thioredoxin reductase 1, cytoplasmic (NP_999319.2), Sus scrofa

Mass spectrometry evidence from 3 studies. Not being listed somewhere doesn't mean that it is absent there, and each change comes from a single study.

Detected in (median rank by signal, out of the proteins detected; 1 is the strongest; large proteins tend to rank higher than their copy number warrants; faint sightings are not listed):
* muscle satellite cells | no. 670 of 2700 (1 study)
* skeletal muscle | no. 1100 of 2100 (1 study)
* heart | no. 1000 of 1700 (1 study)

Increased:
* satellite cells isolated from skeletal muscle of 3-day-old pigs and expanded in culture | differentiated vs proliferating, DMD | 1.9× (n=4)